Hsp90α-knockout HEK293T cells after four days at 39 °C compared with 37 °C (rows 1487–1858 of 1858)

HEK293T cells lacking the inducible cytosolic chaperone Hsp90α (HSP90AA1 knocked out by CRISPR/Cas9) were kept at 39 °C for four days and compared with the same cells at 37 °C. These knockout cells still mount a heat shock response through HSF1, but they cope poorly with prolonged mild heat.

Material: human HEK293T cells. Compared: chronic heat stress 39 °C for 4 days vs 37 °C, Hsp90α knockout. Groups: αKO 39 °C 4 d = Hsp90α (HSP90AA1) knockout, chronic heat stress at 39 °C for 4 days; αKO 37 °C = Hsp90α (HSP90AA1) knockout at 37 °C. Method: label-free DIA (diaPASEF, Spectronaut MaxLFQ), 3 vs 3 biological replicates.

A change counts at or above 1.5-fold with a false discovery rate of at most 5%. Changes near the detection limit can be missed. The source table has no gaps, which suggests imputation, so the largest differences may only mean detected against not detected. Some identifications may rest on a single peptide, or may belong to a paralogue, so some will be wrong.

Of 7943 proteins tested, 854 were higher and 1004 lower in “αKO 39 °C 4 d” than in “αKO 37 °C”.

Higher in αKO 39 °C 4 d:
Volume-regulated anion channel subunit LRRC8A (LRRC8A): 1.6x
Beta-2-microglobulin (B2M): 1.6x
HLA class I histocompatibility antigen, A alpha chain (HLA-A): 1.5x
Heat shock 70 kDa protein 1-like (HSPA1L): 1.5x
Zinc finger protein 385A (ZNF385A): 1.5x
GTPase NRas (NRAS): 1.5x
Neurabin-2 (PPP1R9B): 1.5x
G-protein coupled receptor-associated sorting protein 2 (GPRASP2): 1.5x
MRN complex-interacting protein (MRNIP): 1.5x
Protein FAM241B (FAM241B): 1.5x
Golgi apparatus membrane protein TVP23 homolog C (TVP23C/TVP23B): 1.5x
Probable ATP-dependent RNA helicase DDX17 (DDX17): 1.5x
Zinc finger protein ZIC 2 (ZIC2): 1.5x
PEST proteolytic signal-containing nuclear protein (PCNP): 1.5x
Acid ceramidase (ASAH1): 1.5x
Secernin-1 (SCRN1): 1.5x
Regulator of microtubule dynamics protein 3 (RMDN3): 1.5x
Annexin A5 (ANXA5): 1.5x
5'-AMP-activated protein kinase subunit beta-2 (PRKAB2): 1.5x
Endoplasmic reticulum resident protein 44 (ERP44): 1.5x
Transducin-like enhancer protein 4 (TLE4): 1.5x
Protein BRICK1 (BRK1): 1.5x
Formin-binding protein 1-like (FNBP1L): 1.5x
Signal transducer and activator of transcription 3 (STAT3): 1.5x
PHD finger protein 10 (PHF10): 1.5x
Electron transfer flavoprotein-ubiquinone oxidoreductase, mitochondrial (ETFDH): 1.5x
Afadin- and alpha-actinin-binding protein (SSX2IP): 1.5x
Peroxisomal targeting signal 2 receptor (PEX7): 1.5x
WD repeat-containing protein 53 (WDR53): 1.5x
Transmembrane reductase CYB561D2 (CYB561D2): 1.5x
Protein HTATIP2 (HTATIP2): 1.5x
Protein phosphatase 1 regulatory subunit 1A (PPP1R1A): 1.5x
PDZ and LIM domain protein 2 (PDLIM2): 1.5x
Phostensin (PPP1R18): 1.5x
Peptidyl-prolyl cis-trans isomerase FKBP2 (FKBP2): 1.5x
Forkhead box protein P4 (FOXP4): 1.5x
Testis-expressed protein 2 (TEX2): 1.5x
Solute carrier family 38 member 10 (SLC38A10): 1.5x
Methyltransferase HEMK2 (HEMK2): 1.5x
Leukocyte receptor cluster member 1 (LENG1): 1.5x
MORF4 family-associated protein 1 (MRFAP1): 1.5x
TOM1-like protein 1 (TOM1L1): 1.5x
TM2 domain-containing protein 2 (TM2D2): 1.5x
Cell division cycle protein 20 homolog (CDC20): 1.5x
EVI5-like protein (EVI5L): 1.5x
Glutaminase (GLS): 1.5x
Protein HEXIM1 (HEXIM1): 1.5x
Protein disulfide-isomerase (P4HB): 1.5x
Protein NYNRIN (NYNRIN): 1.5x
Carboxyl-terminal PDZ ligand of neuronal nitric oxide synthase protein (NOS1AP): 1.5x
U6 snRNA-associated Sm-like protein LSm1 (LSM1): 1.5x
Transcription factor Jun (JUN): 1.5x
Cytospin-A (SPECC1L): 1.5x
Protein YIPF3 (YIPF3): 1.5x
Carboxypeptidase D (CPD): 1.5x
Protein regulator of cytokinesis 1 (PRC1): 1.5x
Transmembrane protein 35B (TMEM35B): 1.5x
COMM domain-containing protein 5 (COMMD5): 1.5x
Ubiquitin carboxyl-terminal hydrolase 19 (USP19): 1.5x
Vesicle-trafficking protein SEC22b (SEC22B): 1.5x
Transforming acidic coiled-coil-containing protein 1 (TACC1): 1.5x
Renin receptor (ATP6AP2): 1.5x
Peripherin (PRPH): 1.5x
Arf-GAP domain and FG repeat-containing protein 2 (AGFG2): 1.5x
Active breakpoint cluster region-related protein (ABR): 1.5x
Syntaxin-12 (STX12): 1.5x
ADP-ribosylation factor-related protein 1 (ARFRP1): 1.5x
Adipocyte plasma membrane-associated protein (APMAP): 1.5x
Neural cell adhesion molecule 1 (NCAM1): 1.5x
NF-kappa-B inhibitor alpha (NFKBIA): 1.5x
ADP-ribosylation factor-like protein 3 (ARL3): 1.5x
TBC1 domain family member 17 (TBC1D17): 1.5x
SEC14 domain and spectrin repeat-containing protein 1 (SESTD1): 1.5x
Phosphatidylinositol 3,4,5-trisphosphate 5-phosphatase 2 (INPPL1): 1.5x
Transformer-2 protein homolog alpha (TRA2A): 1.5x
Rho GTPase-activating protein 1 (ARHGAP1): 1.5x
DnaJ homolog subfamily C member 16 (DNAJC16): 1.5x
FYVE, RhoGEF and PH domain-containing protein 4 (FGD4): 1.5x
HCLS1-associated protein X-1 (HAX1): 1.5x
NF-kappa-B inhibitor-interacting Ras-like protein 1 (NKIRAS1): 1.5x
Protein PIMREG (PIMREG): 1.5x
PDZ domain-containing protein 11 (PDZD11): 1.5x
Transcription factor 12 (TCF12): 1.5x
MHC class II regulatory factor RFX1 (RFX1): 1.5x
Pyridoxal phosphate homeostasis protein (PLPBP): 1.5x
Codanin-1 (CDAN1): 1.5x
Epidermal growth factor-like protein 7 (EGFL7): 1.5x
Coiled-coil domain-containing protein 138 (CCDC138): 1.5x
Starch-binding domain-containing protein 1 (STBD1): 1.5x
Coiled-coil domain-containing protein 92 (CCDC92): 1.5x
Alpha-1,3-mannosyl-glycoprotein 2-beta-N-acetylglucosaminyltransferase (MGAT1): 1.5x
Sortilin (SORT1): 1.5x
PDZ and LIM domain protein 5 (PDLIM5): 1.5x
Serine/threonine-protein kinase 38 (STK38): 1.5x
Beta-1,4 N-acetylgalactosaminyltransferase 1 (B4GALNT1): 1.5x
Proline-rich protein 36 (PRR36): 1.5x
HLA class I histocompatibility antigen, B alpha chain (HLA-B): 1.5x
Translocation protein SEC62 (SEC62): 1.5x
Persulfide dioxygenase ETHE1, mitochondrial (ETHE1): 1.5x
Protein phosphatase 1 regulatory subunit 12A (PPP1R12A): 1.5x
Transcription factor RFX3 (RFX3): 1.5x
Ras-related protein Rab-43 (RAB43): 1.5x
Charged multivesicular body protein 1b (CHMP1B): 1.5x
Tumor necrosis factor receptor type 1-associated DEATH domain protein (TRADD): 1.5x
Occludin (OCLN): 1.5x
Phosphatidate phosphatase LPIN2 (LPIN2): 1.5x
Protein AHNAK2 (AHNAK2): 1.5x
AT-rich interactive domain-containing protein 1A (ARID1A): 1.5x
Voltage-gated potassium channel subunit beta-2 (KCNAB2): 1.5x
Lathosterol oxidase (SC5D): 1.5x
Protein ERGIC-53 (LMAN1): 1.5x

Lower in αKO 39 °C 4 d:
Mitogen-activated protein kinase 12 (MAPK12): 1.6x
E3 ubiquitin-protein ligase ZNF598 (ZNF598): 1.6x
Elongator complex protein 2 (ELP2): 1.6x
U7 snRNA-associated Sm-like protein LSm11 (LSM11): 1.6x
Bifunctional polynucleotide phosphatase/kinase (PNKP): 1.6x
Tetratricopeptide repeat protein 19, mitochondrial (TTC19): 1.6x
Large ribosomal subunit protein mL39 (MRPL39): 1.6x
FAD-dependent oxidoreductase domain-containing protein 1 (FOXRED1): 1.6x
DNA polymerase epsilon subunit 2 (POLE2): 1.6x
Probable rRNA-processing protein EBP2 (EBNA1BP2): 1.6x
Dimethyladenosine transferase 1, mitochondrial (TFB1M): 1.6x
Mineralization regulator ANKH (ANKH): 1.6x
Probable ATP-dependent RNA helicase DDX10 (DDX10): 1.6x
NF-X1-type zinc finger protein NFXL1 (NFXL1): 1.6x
Histone-lysine N-methyltransferase SUV39H2 (SUV39H2): 1.6x
Leucine-rich repeat-containing protein 59 (LRRC59): 1.6x
Heat shock protein 75 kDa, mitochondrial (TRAP1): 1.6x
Coiled-coil domain-containing protein 28A (CCDC28A): 1.6x
Transport and Golgi organization protein 6 homolog (TANGO6): 1.6x
Adhesion G protein-coupled receptor L1 (ADGRL1): 1.6x
Synaptogyrin-3 (SYNGR3): 1.6x
Glycine dehydrogenase (decarboxylating), mitochondrial (GLDC): 1.6x
Peptidyl-prolyl cis-trans isomerase F, mitochondrial (PPIF): 1.6x
rRNA methyltransferase 2, mitochondrial (MRM2): 1.6x
E3 ubiquitin-protein ligase AMFR (AMFR): 1.6x
Intraflagellar transport protein 70A (IFT70A): 1.6x
Short/branched chain specific acyl-CoA dehydrogenase, mitochondrial (ACADSB): 1.6x
Anaphase-promoting complex subunit 1 (ANAPC1): 1.6x
Small ribosomal subunit protein mS37 (CHCHD1): 1.6x
Dynein axonemal assembly factor 5 (DNAAF5): 1.6x
Forkhead box protein D1 (FOXD1): 1.6x
Elongator complex protein 1 (ELP1): 1.6x
ADP-ribose glycohydrolase MACROD1 (MACROD1): 1.6x
NADH dehydrogenase [ubiquinone] 1 alpha subcomplex assembly factor 8 (NDUFAF8): 1.6x
ORC ubiquitin ligase 1 (OBI1): 1.6x
Tyrosine--tRNA ligase, cytoplasmic (YARS1): 1.6x
Radical S-adenosyl methionine domain-containing protein 1, mitochondrial (RSAD1): 1.6x
Ubiquitin-ribosomal protein eS31 fusion protein (RPS27A): 1.6x
tRNA-splicing endonuclease subunit Sen34 (TSEN34): 1.6x
Huntingtin-interacting protein K (HYPK): 1.6x
Cold shock domain-containing protein E1 (CSDE1): 1.6x
Zinc transporter ZIP6 (SLC39A6): 1.6x
Ribonucleases P/MRP protein subunit POP1 (POP1): 1.6x
Mitochondrial import inner membrane translocase subunit TIM50 (TIMM50): 1.6x
Phosphoribosylformylglycinamidine synthase (PFAS): 1.6x
Molybdenum cofactor sulfurase (MOCOS): 1.6x
mRNA-capping enzyme (RNGTT): 1.6x
CCR4-NOT transcription complex subunit 6-like (CNOT6L): 1.6x
Centrosomal protein of 76 kDa (CEP76): 1.6x
Zinc finger MYM-type protein 3 (ZMYM3): 1.6x
Zinc finger protein 511 (ZNF511): 1.6x
Integrator complex subunit 3 (INTS3): 1.6x
Protein KRI1 homolog (KRI1): 1.6x
Cytochrome c oxidase assembly factor 7 (COA7): 1.6x
Pseudouridylate synthase TRUB2, mitochondrial (TRUB2): 1.6x
Sterile alpha motif domain-containing protein 1 (SAMD1): 1.6x
Zinc finger protein castor homolog 1 (CASZ1): 1.6x
ATP-dependent RNA helicase DHX30 (DHX30): 1.6x
Probable ATP-dependent RNA helicase DDX47 (DDX47): 1.6x
Probable arginine--tRNA ligase, mitochondrial (RARS2): 1.6x
Protein LTV1 homolog (LTV1): 1.6x
Glycylpeptide N-tetradecanoyltransferase 2 (NMT2): 1.6x
RNA cytosine C(5)-methyltransferase NSUN2 (NSUN2): 1.6x
Dehydrodolichyl diphosphate synthase complex subunit NUS1 (NUS1): 1.6x
Major facilitator superfamily domain-containing protein 3 (MFSD3): 1.6x
Probable E3 ubiquitin-protein ligase HERC4 (HERC4): 1.6x
Hypermethylated in cancer 2 protein (HIC2): 1.6x
Transcription factor E4F1 (E4F1): 1.6x
Phosphatidylserine decarboxylase proenzyme, mitochondrial (PISD): 1.6x
ADP-ribose glycohydrolase OARD1 (OARD1): 1.6x
Protein C3orf33 (C3orf33): 1.6x
Solute carrier family 12 member 2 (SLC12A2): 1.6x
Kinesin light chain 3 (KLC3): 1.6x
Zinc finger BED domain-containing protein 4 (ZBED4): 1.6x
Small ribosomal subunit protein uS11m (MRPS11): 1.6x
Sterol-4-alpha-carboxylate 3-dehydrogenase, decarboxylating (NSDHL): 1.6x
Transcriptional regulator Kaiso (ZBTB33): 1.6x
Large ribosomal subunit protein eL20 (RPL18A): 1.6x
Poly(A)-specific ribonuclease PARN (PARN): 1.6x
Trafficking protein particle complex subunit 6A (TRAPPC6A): 1.6x
Glutamate-rich WD repeat-containing protein 1 (GRWD1): 1.6x
Peptidyl-prolyl cis-trans isomerase-like 1 (PPIL1): 1.6x
Large ribosomal subunit protein uL6 (RPL9): 1.6x
Adenylosuccinate synthetase isozyme 2 (ADSS2): 1.6x
Sideroflexin-2 (SFXN2): 1.6x
Elongator complex protein 3 (ELP3): 1.6x
Lysophosphatidic acid phosphatase type 6 (ACP6): 1.6x
Large ribosomal subunit protein mL52 (MRPL52): 1.6x
Metalloreductase STEAP3 (STEAP3): 1.6x
Small ribosomal subunit protein mS23 (MRPS23): 1.6x
Large ribosomal subunit protein eL38 (RPL38): 1.6x
ATP5MF-PTCD1 readthrough (ATP5MF-PTCD1): 1.6x
BRCA2 and CDKN1A-interacting protein (BCCIP): 1.6x
Galactose-1-phosphate uridylyltransferase (GALT): 1.6x
Eukaryotic translation initiation factor 5A-1 (EIF5A): 1.6x
2-oxoglutarate and iron-dependent oxygenase JMJD4 (JMJD4): 1.6x
Vascular endothelial growth factor receptor 3 (FLT4): 1.6x
Large ribosomal subunit protein mL64 (GADD45GIP1): 1.6x
Leucine--tRNA ligase, cytoplasmic (LARS1): 1.6x
N-acetylglucosamine-1-phosphodiester alpha-N-acetylglucosaminidase (NAGPA): 1.6x
Ras-associating and dilute domain-containing protein (RADIL): 1.6x
Chromodomain-helicase-DNA-binding protein 1-like (CHD1L): 1.6x
Fanconi anemia group J protein (BRIP1): 1.6x
Putative GTP-binding protein 6 (GTPBP6): 1.6x
Anaphase-promoting complex subunit 5 (ANAPC5): 1.6x
Transmembrane protein 141 (TMEM141): 1.6x
Zinc finger and BTB domain-containing protein 24 (ZBTB24): 1.6x
Large ribosomal subunit protein eL29 (RPL29): 1.6x
DNA-directed RNA polymerase III subunit RPC4 (POLR3D): 1.6x
Histone H2A type 2-C (H2AC20/H2AC18): 1.6x
ATP-dependent RNA helicase DDX39A (DDX39A): 1.6x
Large ribosomal subunit protein eL33 (RPL35A): 1.6x
Proteasome assembly chaperone 3 (PSMG3): 1.6x
tRNA (guanine-N(7)-)-methyltransferase non-catalytic subunit WDR4 (WDR4): 1.6x
Peptidyl-tRNA hydrolase 2, mitochondrial (PTRH2): 1.6x
DNA-binding protein SATB2 (SATB2): 1.6x
Zinc finger protein 131 (ZNF131): 1.6x
tRNA-specific adenosine deaminase 2 (ADAT2): 1.6x
Cytochrome c oxidase subunit 3 (MT-CO3): 1.6x
ATPase family AAA domain-containing protein 3B (ATAD3B): 1.6x
Acyl-CoA-binding domain-containing protein 6 (ACBD6): 1.6x
Glypican-4 (GPC4): 1.6x
CDC42 small effector protein 2 (CDC42SE2): 1.6x
Glutamine--fructose-6-phosphate aminotransferase [isomerizing] 2 (GFPT2): 1.6x
tRNA (34-2'-O)-methyltransferase regulator WDR6 (WDR6): 1.6x
Carbohydrate deacetylase (YDJC): 1.6x
M-phase inducer phosphatase 3 (CDC25C): 1.6x
TRAF3-interacting protein 1 (TRAF3IP1): 1.6x
E3 ubiquitin-protein ligase SHPRH (SHPRH): 1.6x
Peroxisomal membrane protein PMP34 (SLC25A17): 1.6x
Charged multivesicular body protein 2b (CHMP2B): 1.6x
MYC-associated zinc finger protein (Purine-binding transcription factor), isoform CRA_e (MAZ): 1.6x
DNA-directed RNA polymerase III subunit RPC1 (POLR3A): 1.6x
Nibrin (NBN): 1.6x
Distal membrane-arm assembly complex protein 1 (DMAC1): 1.6x
Beta-galactosidase-1-like protein 2 (GLB1L2): 1.6x
3-oxoacyl-[acyl-carrier-protein] synthase, mitochondrial (OXSM): 1.6x
Mothers against decapentaplegic homolog 5 (SMAD5): 1.6x
Protein lin-7 homolog C (LIN7C): 1.6x
Complex I assembly factor TIMMDC1, mitochondrial (TIMMDC1): 1.6x
Large ribosomal subunit protein eL13 (RPL13): 1.6x
Probable palmitoyltransferase ZDHHC24 (ZDHHC24): 1.6x
Large ribosomal subunit protein uL13 (RPL13A): 1.6x
INO80 complex subunit E (INO80E): 1.6x
GrpE protein homolog 2, mitochondrial (GRPEL2): 1.6x
DCN1-like protein 5 (DCUN1D5): 1.6x
Dystrophin (DMD): 1.6x
tRNA (32-2'-O)-methyltransferase regulator THADA (THADA): 1.6x
KRR1 small subunit processome component homolog (KRR1): 1.6x
EEF1A lysine methyltransferase 2 (EEF1AKMT2): 1.6x
AP-5 complex subunit sigma-1 (AP5S1): 1.6x
Origin recognition complex subunit 5 (ORC5): 1.6x
Hexosaminidase D (HEXD): 1.6x
Cyanocobalamin reductase / alkylcobalamin dealkylase (MMACHC): 1.6x
Uridine-cytidine kinase 2 (UCK2): 1.6x
ATP-binding cassette sub-family B member 6 (ABCB6): 1.6x
Large ribosomal subunit protein uL16 (RPL10): 1.6x
PWWP domain-containing protein 2A (PWWP2A): 1.6x
Atypical kinase COQ8A, mitochondrial (COQ8A): 1.6x
Biorientation of chromosomes in cell division protein 1-like 1 (BOD1L1): 1.6x
Twinkle mtDNA helicase (TWNK): 1.6x
Small ribosomal subunit protein uS9 (RPS16): 1.6x
Protein FAM210A (FAM210A): 1.5x
All trans-polyprenyl-diphosphate synthase PDSS2 (PDSS2): 1.5x
DNA topoisomerase 3-beta-1 (TOP3B): 1.5x
Queuine tRNA-ribosyltransferase catalytic subunit 1 (QTRT1): 1.5x
DNA-directed RNA polymerase III subunit RPC10 (POLR3K): 1.5x
MAP kinase-interacting serine/threonine-protein kinase 1 (MKNK1): 1.5x
Peroxisomal biogenesis factor 3 (PEX3): 1.5x
Pachytene checkpoint protein 2 homolog (TRIP13): 1.5x
PALM2-AKAP2 fusion protein (PALM2AKAP2): 1.5x
CCHC-type zinc finger nucleic acid binding protein (CNBP): 1.5x
DNA-directed RNA polymerase III subunit RPC2 (POLR3B): 1.5x
Large ribosomal subunit protein eL14 (RPL14): 1.5x
Integrator complex assembly factor BRAT1 (BRAT1): 1.5x
Neurobeachin-like protein 2 (NBEAL2): 1.5x
Small ribosomal subunit protein eS21 (RPS21): 1.5x
U3 small nucleolar RNA-interacting protein 2 (RRP9): 1.5x
Small ribosomal subunit protein eS8 (RPS8): 1.5x
Large ribosomal subunit protein uL4 (RPL4): 1.5x
Staphylococcal nuclease domain-containing protein 1 (SND1): 1.5x
Espin-like protein (ESPNL): 1.5x
Serine hydroxymethyltransferase, cytosolic (SHMT1): 1.5x
Small ribosomal subunit protein eS25 (RPS25): 1.5x
Coiled-coil domain-containing protein 85C (CCDC85C): 1.5x
Cyclin-dependent kinase 2-associated protein 1 (CDK2AP1): 1.5x
Na(+)/H(+) exchange regulatory cofactor NHE-RF2 (NHERF2): 1.5x
Aladin (AAAS): 1.5x
Pseudouridylate synthase TRUB1 (TRUB1): 1.5x
Translation factor GUF1, mitochondrial (GUF1): 1.5x
RNA helicase (DDX3X): 1.5x
DNA-directed RNA polymerase I subunit RPA34 (POLR1G): 1.5x
Small ribosomal subunit protein uS15 (RPS13): 1.5x
Protein arginine N-methyltransferase 1 (PRMT1): 1.5x
Interferon-related developmental regulator 1 (IFRD1): 1.5x
Large ribosomal subunit protein uL2 (RPL8): 1.5x
Eukaryotic translation initiation factor 2A (EIF2A): 1.5x
Zinc finger CCHC domain-containing protein 9 (ZCCHC9): 1.5x
Zinc finger protein 521 (ZNF521): 1.5x
Tubulin epsilon and delta complex protein 1 (TEDC1): 1.5x
ATP-dependent DNA helicase Q5 (RECQL5): 1.5x
Lethal(3)malignant brain tumor-like protein 3 (L3MBTL3): 1.5x
Cytochrome c oxidase subunit 1 (MT-CO1): 1.5x
Small ribosomal subunit protein uS3 (RPS3): 1.5x
Large ribosomal subunit protein eL34 (RPL34): 1.5x
Isochorismatase domain-containing protein 2 (ISOC2): 1.5x
Histone H2B type 1-J (H2BC11/H2BC21): 1.5x
Polymerase delta-interacting protein 2 (POLDIP2): 1.5x
DNA polymerase delta subunit 2 (POLD2): 1.5x
Large ribosomal subunit protein eL18 (RPL18): 1.5x
BAG family molecular chaperone regulator 1 (BAG1): 1.5x
Zinc finger protein PLAGL2 (PLAGL2): 1.5x
Large ribosomal subunit protein uL30 (RPL7): 1.5x
Zinc finger protein 121 (ZNF121): 1.5x
Small ribosomal subunit protein eS26 (RPS26): 1.5x
Zinc finger protein 280C (ZNF280C): 1.5x
Large ribosomal subunit protein eL24 (RPL24): 1.5x
DNA polymerase subunit gamma-1 (POLG): 1.5x
Glucosamine 6-phosphate N-acetyltransferase (GNPNAT1): 1.5x
Large ribosomal subunit protein eL6 (RPL6): 1.5x
Large ribosomal subunit protein uL14 (RPL23): 1.5x
Transmembrane protein 237 (TMEM237): 1.5x
Glypican-1 (GPC1): 1.5x
Bifunctional purine biosynthesis protein ATIC (ATIC): 1.5x
DNA polymerase epsilon subunit 3 (POLE3): 1.5x
Actin-related protein 3B (ACTR3B): 1.5x
Nucleoporin NDC1 (NDC1): 1.5x
Bifunctional coenzyme A synthase (COASY): 1.5x
Protein kinase C delta type (PRKCD): 1.5x
UPF0235 protein C15orf40 (C15orf40): 1.5x
Asparagine--tRNA ligase, cytoplasmic (NARS1): 1.5x
Syntaxin-binding protein 6 (STXBP6): 1.5x
S1 RNA-binding domain-containing protein 1 (SRBD1): 1.5x
ESF1 homolog (ESF1): 1.5x
Cytohesin-1 (CYTH1): 1.5x
Small ribosomal subunit protein uS17 (RPS11): 1.5x
Dynamin-like GTPase OPA1, mitochondrial (OPA1): 1.5x
5-cytosine rRNA methyltransferase NSUN4 (NSUN4): 1.5x
Polycomb group RING finger protein 6 (PCGF6): 1.5x
Casein kinase I isoform gamma-2 (CSNK1G2): 1.5x
All-trans-retinol 13,14-reductase (RETSAT): 1.5x
Prolyl 3-hydroxylase OGFOD1 (OGFOD1): 1.5x
Cell growth-regulating nucleolar protein (LYAR): 1.5x
Receptor-type tyrosine-protein phosphatase alpha (PTPRA): 1.5x
Isoleucine--tRNA ligase, cytoplasmic (IARS1): 1.5x
Mitochondrial import inner membrane translocase subunit Tim13 (TIMM13): 1.5x
Zinc finger protein 330 (ZNF330): 1.5x
Large ribosomal subunit protein uL23 (RPL23A): 1.5x
Alkaline phosphatase, tissue-nonspecific isozyme (ALPL): 1.5x
ATP-dependent clpX-like chaperone, mitochondrial (CLPX): 1.5x
Small ribosomal subunit protein uS4 (RPS9): 1.5x
Methylsterol monooxygenase 1 (MSMO1): 1.5x
Mitochondrial import receptor subunit TOM22 homolog (TOMM22): 1.5x
GATOR2 complex protein WDR59 (WDR59): 1.5x
Zinc finger C3H1 domain-containing protein (ZFC3H1): 1.5x
Cytochrome c1, heme protein, mitochondrial (CYC1): 1.5x
La-related protein 4B (LARP4B): 1.5x
mRNA cap guanine-N(7) methyltransferase (RNMT): 1.5x
Actin-related protein 8 (ACTR8): 1.5x
Plasmolipin (PLLP): 1.5x
Neuronal cell adhesion molecule (NRCAM): 1.5x